## LOC100283053 (1-aminocyclopropane-1-carboxylate oxidase 1) in Zea mays

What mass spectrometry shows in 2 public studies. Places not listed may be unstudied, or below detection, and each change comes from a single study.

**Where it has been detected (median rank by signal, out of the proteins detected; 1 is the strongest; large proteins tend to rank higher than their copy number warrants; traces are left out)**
callus — no. 670 of 1400 (1 study)
root — no. 870 of 2200 (1 study)

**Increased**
callus induced in culture from immature zygotic embryos of maize Tuxpeño VS-535 vs immature zygotic embryos of maize Tuxpeño VS-535; callus induced from immature embryo (one month) vs immature embryo: quantified only in Callus from immature (n=3)
callus induced in culture from mature zygotic embryos of maize Tuxpeño VS-535 vs mature zygotic embryos of maize Tuxpeño VS-535; callus induced from mature embryo (one month) vs mature embryo: quantified only in Callus from mature (n=3)